Septin9, Septin-9, Rattus norvegicus

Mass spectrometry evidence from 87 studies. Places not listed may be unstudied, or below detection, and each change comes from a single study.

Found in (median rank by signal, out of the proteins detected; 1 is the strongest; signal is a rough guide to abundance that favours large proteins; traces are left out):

  lateral septum: no. 180 of 3800 (1 study)
  trigeminal ganglion: no. 270 of 4800 (1 study)
  medial prefrontal cortex: no. 450 of 4500 (1 study)
  INS-1 cells: no. 520 of 5000 (1 study)
  C6 cells: no. 270 of 1300 (1 study)
  INS-1E cells: no. 620 of 6300 (2 studies, 340 to 890)
  cerebellar white matter: no. 590 of 4900 (1 study)
  NR8383 cells: no. 520 of 3700 (2 studies, 460 to 580)
  medial amygdala: no. 590 of 4500 (1 study)
  bone marrow mesenchymal stromal cells: no. 760 of 7300 (1 study)
  ovary: no. 450 of 2400 (1 study)
  glomerulus: no. 730 of 6200 (1 study)
  lung: no. 660 of 5100 (3 studies, 580 to 1000)
  neurointermediate lobe of pituitary: no. 810 of 7400 (2 studies, 770 to 850)
  neocortex: no. 570 of 3300 (1 study)
  INS-1 832/13 cells: no. 570 of 3200 (1 study)
  hippocampus: no. 620 of 3800 (8 studies, middle half 570 to 720)
  cardiac fibroblasts: no. 550 of 2800 (1 study)
  frontal cortex: no. 790 of 5800 (2 studies, 460 to 1100)
  spinal cord: no. 780 of 5500 (4 studies, 740 to 850)
  spleen: no. 590 of 2600 (1 study)
  RCS cells: no. 670 of 3400 (1 study)
  nucleus accumbens: no. 960 of 5900 (2 studies, 420 to 1500)
  astrocytes: no. 800 of 3700 (1 study)
  brain: no. 810 of 3300 (8 studies, middle half 680 to 1000)
  cardiomyocytes: no. 920 of 4000 (3 studies, 720 to 920)
  oligodendrocyte precursor cells: no. 850 of 3400 (1 study)
  cochlea: no. 720 of 2000 (1 study)
  PC12 cells: no. 950 of 3600 (3 studies, 470 to 1200)
  cortical neurons: no. 1100 of 4700 (1 study)
  cultured neuronal cells: no. 1300 of 6300 (1 study)
  NR8383 macrophages: no. 620 of 1300 (1 study)
  heart ventricle: no. 820 of 2100 (1 study)
  colon: no. 750 of 1800 (1 study)
  kidney tubules: no. 1400 of 5900 (1 study)
  cerebellum molecular layer: no. 1300 of 5100 (1 study)
  testis: no. 1100 of 3000 (4 studies, 780 to 1400)
  spinal dorsal horn: no. 810 of 1700 (1 study)
  heart: no. 1300 of 4200 (9 studies, middle half 1100 to 1700)
  submandibular gland: no. 1400 of 4700 (1 study)
  liver: no. 1300 of 3300 (10 studies, middle half 1100 to 1400)
  kidney: no. 1600 of 4000 (6 studies, 1100 to 1800)
  heart left ventricle: no. 1500 of 3300 (4 studies, 1100 to 2000)
  prostate: no. 1700 of 3900 (1 study)
  atrial cardiomyocytes: no. 2100 of 4400 (1 study)
  skeletal muscle: no. 2100 of 3400 (1 study)
  thymus: no. 2200 of 3800 (1 study)
  primitive heart tube: no. 4000 of 7100 (1 study)
  heart primordium: no. 4200 of 7200 (1 study)

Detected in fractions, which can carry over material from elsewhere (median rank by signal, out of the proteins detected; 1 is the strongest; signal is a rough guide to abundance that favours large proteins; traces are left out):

  frontal cortex, synaptosomes: no. 350 of 6700 (1 study)
  INS-1E cells, cytoplasm: no. 450 of 6800 (1 study)
  prefrontal cortex, synaptosomes: no. 340 of 1800 (1 study)
  hippocampus, synaptoneurosomes: no. 560 of 3800 (1 study)
  PC12 cells, culture medium: no. 500 of 1900 (1 study)
  cultured neurons, membranes: no. 570 of 2300 (1 study)
  striatum, membranes: no. 580 of 2400 (1 study)
  right ventricle, mitochondria: no. 710 of 2500 (1 study)
  INS-1E cells, membranes: no. 2500 of 9300 (1 study)

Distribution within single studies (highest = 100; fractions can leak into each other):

  brain 100, spleen 96, lung 89, testis 67, down to skeletal muscle 14
  lung 100, testis 75, kidney 54, skeletal muscle 34
  fractions of INS-1E cells: cytoplasm 100, whole 35, membranes 8, nucleus 7

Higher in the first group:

  right cerebral cortex of adult rats; MCAO with 14 days reperfusion vs sham: 2.1x (n=4)

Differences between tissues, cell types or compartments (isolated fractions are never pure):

  Rattus norvegicus brain; synaptic vesicle fraction vs synaptosome fraction: 7.3x lower (n=3)
  Rattus norvegicus; brain vs liver: 2.1x higher (n=3)
  Rattus norvegicus; cardiac fibroblasts vs cardiomyocytes: 2x higher (n=3)
  femoral bone tissue of rats; defect callus with scaffold vs contralateral bone, diabetic rats, 21 days: 1.4x higher (n=4)
  Rattus norvegicus INS-1E cells; cytoplasm vs total lysate: 2.3x higher (n=3)
  Rattus norvegicus INS-1E cells; membrane fraction vs total lysate: 5.1x lower (n=3)
  Rattus norvegicus INS-1E cells; nucleus vs total lysate: 5.4x lower (n=3)
  Rattus norvegicus; tubules vs glomeruli, after ex vivo perifusion: 2.8x lower (n=3)
  Rattus norvegicus; liver vs brain: 2.3x lower (n=8, technical repeats)
  Rattus norvegicus; lung vs kidney: 1.7x higher (n=4)
  Rattus norvegicus; testis vs liver, both fresh frozen: 2.1x higher (n=4)
  Rattus norvegicus; testis vs liver: 1.7x higher (n=3)

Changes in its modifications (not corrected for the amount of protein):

  S12 phosphorylation (Q9QZR6): differentiated rat L6 myotubes; DNP vs untreated: 4.4x lower (n=4)
  S12 phosphorylation (Q9QZR6): differentiated rat L6 myotubes; aripiprazole vs untreated: 2.5x lower (n=4)
  S12 phosphorylation (Q9QZR6): differentiated rat L6 myotubes; AICAR and A-769662 vs untreated: 1.8x lower (n=3)
  S41 phosphorylation (Q9QZR6): differentiated rat L6 myotubes; TPA vs untreated: 4.9x lower (n=3)
  S42 phosphorylation (Q9QZR6): differentiated rat L6 myotubes; TPA vs untreated: 21x higher (n=3)
  S42 phosphorylation (Q9QZR6): differentiated rat L6 myotubes; hyperosmotic stress vs untreated: 3.4x higher (n=3)
  S67 phosphorylation (Q9QZR6): differentiated rat L6 myotubes; TPA vs untreated: 31x higher (n=3)
  S71 phosphorylation (Q9QZR6): differentiated rat L6 myotubes; TPA vs untreated: 2.7x higher (n=3)
  S93 phosphorylation (Q9QZR6): differentiated rat L6 myotubes; aripiprazole vs untreated: 4.4x higher (n=4)
  T125 phosphorylation (Q9QZR6): differentiated rat L6 myotubes; DNP vs untreated: 1.9x lower (n=4)
  T125 phosphorylation (Q9QZR6): differentiated rat L6 myotubes; thapsigargin vs untreated: 4.2x lower (n=4)
  T125 phosphorylation (Q9QZR6): differentiated rat L6 myotubes; hyperosmotic stress vs untreated: 1.7x lower (n=3)